Pseudomonas aeruginosa Putative transporter (PA14_09380)

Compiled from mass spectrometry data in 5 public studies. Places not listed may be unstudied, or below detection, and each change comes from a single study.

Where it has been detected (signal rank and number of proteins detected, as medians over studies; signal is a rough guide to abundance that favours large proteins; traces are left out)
- pellicle biofilm  #550 of 1800 (1 study)
- cultured cells  #1400 of 2500 (4 studies, 570 to 2000)

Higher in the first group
- 10 µM calprotectin vs untreated — Pseudomonas aeruginosa PA14 cells grown in metal-replete chemically defined medium — 1.5× (n=5)

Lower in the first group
- nutrient-replete growth vs 48 h nitrogen starvation — Pseudomonas aeruginosa UCBPP-PA14 cells in MOPS minimal medium — 12× (n=4)
- 6 h vs 1 h of growth — Pseudomonas aeruginosa PA14 liquid cultures — 1.7× (n=4)